# TG 18:0_28:0

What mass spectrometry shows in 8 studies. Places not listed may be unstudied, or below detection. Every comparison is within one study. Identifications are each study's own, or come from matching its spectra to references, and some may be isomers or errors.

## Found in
blood plasma (Homo sapiens) | 3 studies
blood serum (Homo sapiens) | 1 study
MCF-7 cells (Homo sapiens) | 1 study
T-47D cells (Homo sapiens) | 1 study
A549 cells (Homo sapiens) | 1 study
bone marrow-derived macrophages (Mus musculus) | 1 study
liver (Mus musculus) | 1 study

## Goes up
TLR7 ligand (48 h) vs untreated [bone marrow-derived macrophages from male C57BL/6J mice]: quantified only in TLR7 (n=4)
TLR9 ligand (48 h) vs untreated [bone marrow-derived macrophages from male C57BL/6J mice]: quantified only in TLR9 (n=4)
TLR2 ligand (48 h) vs no ligand, both preloaded with acetylated LDL [bone marrow-derived macrophages from male C57BL/6J mice]: 1.5-fold (n=4)
TLR3 ligand (48 h) vs no ligand, both preloaded with acetylated LDL [bone marrow-derived macrophages from male C57BL/6J mice]: 5.4-fold (n=4); this study has 3 more such comparisons
TLR2 ligand (24 h) vs untreated [bone marrow-derived macrophages differentiated in culture from C57BL/6J mice]: 1.5-fold (n=4)
TLR3 ligand (24 h) vs untreated [bone marrow-derived macrophages differentiated in culture from C57BL/6J mice]: 2.6-fold (n=4)
TLR4 ligand (24 h) vs untreated [bone marrow-derived macrophages differentiated in culture from C57BL/6J mice]: 2.7-fold (n=4)
TLR7 ligand (24 h) vs untreated [bone marrow-derived macrophages differentiated in culture from C57BL/6J mice]: 1.8-fold (n=4); this study has 4 more such comparisons
TLR7 ligand (48 h) vs untreated [bone marrow-derived macrophages from C57BL/6J mice]: quantified only in WT TLR7 (n=4)
TLR4 ligand vs untreated [bone marrow-derived macrophages from C57BL/6J mice, wild-type]: quantified only in TLR4 (n=4)
giredestrant (1 nM, 7 days) vs DMSO [human MCF-7 breast cancer cells]: 2.1-fold (n=4)
giredestrant plus palbociclib (7 days) vs DMSO [human MCF-7 breast cancer cells]: 3.9-fold (n=4)

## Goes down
giredestrant (1 nM, 7 days) vs DMSO [human T-47D breast cancer cells]: 1.7-fold (n=4)
giredestrant plus palbociclib (7 days) vs DMSO [human T-47D breast cancer cells]: 1.7-fold (n=4)